# SLP adapter and CSK-interacting membrane protein (SCIMP) in Homo sapiens

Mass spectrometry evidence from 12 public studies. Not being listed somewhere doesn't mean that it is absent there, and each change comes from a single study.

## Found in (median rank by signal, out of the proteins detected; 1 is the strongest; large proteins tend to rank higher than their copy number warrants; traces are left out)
mature monocyte-derived dendritic cells (Homo sapiens with human herpesvirus 2): rank 500 of 3800 (1 study)
mature monocyte-derived dendritic cells: rank 1200 of 3800 (1 study)
mature monocyte-derived dendritic cells (Homo sapiens with human herpesvirus 1): rank 1400 of 3800 (1 study)
monocyte-derived mature dendritic cells: rank 1700 of 3900 (1 study)
chronic lymphocytic leukemia cells: rank 2000 of 3800 (3 studies, 1500 to 2500)
macrophages: rank 2500 of 3900 (1 study)
iPSC-derived microglia: rank 4500 of 6500 (1 study)
HMy2.C1R cells: rank 5100 of 7700 (1 study)
iPSC-derived macrophages: rank 5900 of 9100 (1 study)

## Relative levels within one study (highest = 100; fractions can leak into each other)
MHH-CALL-2 cells 100, CCRF-SB cells 78, COG-LL-356h cells 77, TMD5 cells 32, down to MOLT-17 cells 4

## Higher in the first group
M2a vs M1 polarization, both in 2D culture, in human macrophages cultured on type I collagen: 3.1× (n=2)
interleukin-4 (M2a polarisation) vs M-CSF-only control, in surface proteins of human monocyte-derived macrophages differentiated in culture from CD14+ blood monocytes: 2.1× (n=2)

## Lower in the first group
IFNγ plus LPS vs IL-4 (48 h), in macrophages differentiated from human induced pluripotent stem cells: quantified only in M2 IL-4 (n=3)
LPS (24 h) vs unstimulated, in human iPSC-derived macrophages (KOLF2 line) differentiated in culture: 2.3× (n=3)
metformin vs no metformin, both with IFN-gamma, in human monocyte-derived macrophages: 2.1× (n=8)